**TSC22D1, TSC22 domain family protein 1, Gallus gallus**

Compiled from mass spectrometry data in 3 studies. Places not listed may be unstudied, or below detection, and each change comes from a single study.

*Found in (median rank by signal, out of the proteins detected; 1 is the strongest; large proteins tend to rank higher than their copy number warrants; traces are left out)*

brain; no. 1700 of 6300 (1 study)
bursa of Fabricius (Gallus gallus with Reticuloendotheliosis virus); no. 3700 of 5600 (1 study)

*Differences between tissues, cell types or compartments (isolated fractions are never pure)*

migrasomes (trypsin) vs cell body, in Gallus gallus embryo cells: 2.3× higher (n=2)